Peroxiredoxin-6 (PRDX6) in Sus scrofa

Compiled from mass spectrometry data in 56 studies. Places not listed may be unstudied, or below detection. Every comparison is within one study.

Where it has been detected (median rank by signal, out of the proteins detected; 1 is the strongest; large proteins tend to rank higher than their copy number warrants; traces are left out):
  lung — #34 of 4200 (2 studies, 21 to 47)
  lung — #42 of 2800 (2 studies, 13 to 70)
  left atrium — #79 of 5200 (1 study)
  articular cartilage — #27 of 520 (1 study)
  right atrium — #100 of 5200 (1 study)
  lung lower lobe — #80 of 3200 (1 study)
  oocytes — #59 of 1700 (1 study)
  lung upper lobe — #81 of 2900 (1 study)
  pancreatic ductal organoids — #150 of 8300 (1 study)
  fermented sausage (Sus scrofa with Lactococcus lactis) — #74 of 1900 (1 study)
  liver — #85 of 1500 (1 study)
  Sertoli cells — #17 of 59 (1 study)
  pituitary gland — #180 of 6400 (1 study)
  IPEC-J2 cells (Sus scrofa with Salmonella enterica) — #100 of 2100 (1 study)
  left ventricle — #160 of 5000 (1 study)
  right ventricle — #170 of 5000 (1 study)
  IPEC-J2 cells — #110 of 2000 (1 study)
  kidney — #160 of 3300 (1 study)
  liver — #170 of 3700 (2 studies, 58 to 280)
  monocyte-derived macrophages — #36 of 170 (1 study)
  stomach fundus — #150 of 2400 (1 study)
  proximal colon — #180 of 3500 (1 study)
  caudate nucleus — #220 of 5100 (1 study)
  monocyte-derived macrophages (Sus scrofa with Suid alphaherpesvirus 1) — #45 of 200 (1 study)
  longissimus dorsi muscle — #230 of 5100 (1 study)
  WSL cells — #190 of 3300 (2 studies, 130 to 250)
  peripheral blood mononuclear cells — #180 of 2800 (1 study)
  monocyte-derived macrophages (Sus scrofa with African swine fever virus) — #65 of 270 (1 study)
  pancreas — #330 of 6500 (2 studies, 320 to 350)
  distal colon — #240 of 3200 (1 study)
  airway leukocytes — #210 of 2400 (1 study)
  heart left ventricle — #210 of 2400 (2 studies, 200 to 220)
  adenohypophysis — #230 of 2600 (1 study)
  cecum — #280 of 3500 (1 study)
  heart — #200 of 1700 (3 studies, 100 to 220)
  breast — #230 of 2200 (1 study)
  ileum — #290 of 3300 (1 study)
  artery — #240 of 2100 (1 study)
  cerebral cortex — #350 of 4600 (1 study)
  jejunum — #340 of 3500 (1 study)
  skeletal muscle — #250 of 1800 (4 studies, 130 to 420)
  endometrium — #440 of 5100 (1 study)
  sperm — #260 of 1800 (1 study)
  vocal fold — #260 of 1600 (1 study)
  anterior pituitary cells — #540 of 6400 (1 study)
  stomach pylorus — #390 of 3000 (1 study)
  triceps brachii muscle — #220 of 950 (1 study)
  retina — #180 of 630 (2 studies, 180 to 190)
  biceps femoris muscle — #240 of 910 (1 study)
  heart — #300 of 1400 (1 study)
  muscle satellite cells — #420 of 2700 (1 study)
  duodenum — #490 of 3500 (1 study)
  skeletal muscle — #250 of 780 (1 study)
  blood plasma — #320 of 1000 (1 study)
  small intestine submucosa — #390 of 1300 (1 study)
  skeletal muscle (upper arm) — #460 of 1600 (1 study)
  jejunum — #420 of 1300 (1 study)
  skeletal muscle (thigh) — #500 of 1700 (1 study)
  jejunum (Sus scrofa domesticus with Porcine epidemic diarrhea virus) — #470 of 1300 (1 study)
  granulosa cells — #840 of 3700 (2 studies, 580 to 1100)
  sperm — #590 of 1700 (1 study)
  cerebrospinal fluid — #400 of 740 (1 study)

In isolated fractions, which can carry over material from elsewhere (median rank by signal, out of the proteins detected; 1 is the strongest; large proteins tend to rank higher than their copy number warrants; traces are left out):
  liver, cytosol — #21 of 1300 (1 study)
  kidney, cytosol — #33 of 1600 (1 study)
  liver, microsomes — #120 of 1800 (1 study)
  oviductal fluid, extracellular vesicles — #42 of 180 (1 study)
  seminal plasma, extracellular vesicles — #160 of 1200 (3 studies, 150 to 160)
  liver, microsomes — #180 of 1600 (1 study)
  artery, decellularized extracellular matrix — #310 of 2400 (1 study)
  gastric parietal cells, stimulation-associated vesicles — #540 of 2400 (1 study)
  gastric parietal cells, tubulovesicles — #540 of 2400 (1 study)

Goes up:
  abdominal sepsis with early APRV vs sham laparotomy [blood plasma of female Yorkshire pigs depleted of abundant proteins, 36 h into the experiment]: 1.9× (n=4)
  6 months vs 0 months old, large-body Lijiang pigs [longissimus dorsi muscle of large-body Lijiang pigs]: 3.7× (n=3)
  6 months vs 0 months old, small-body Lijiang pigs [longissimus dorsi muscle of small-body Lijiang pigs]: 2.5× (n=3)

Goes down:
  postnatal day 7 vs adult [liver microsomes of Göttingen minipigs]: 2.3× (n=4)
  postnatal day 3 vs adult [liver microsomes of Göttingen minipigs]: 3.4× (n=4)
  postnatal day 1 vs adult [liver microsomes of Göttingen minipigs]: 4× (n=4)
  gestational day 108 vs adult [liver microsomes of Göttingen minipigs]: 4.4× (n=4)
  Duchenne muscular dystrophy model (DMD exon 52 deletion) vs wild type [skeletal muscle (tibialis cranialis) of 3.5-month-old pigs]: 2.1× (n=3)

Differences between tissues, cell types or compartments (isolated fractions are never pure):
  jejunum vs proximal colon [gastrointestinal mucus of adult pig]: 1.6× lower (n=3)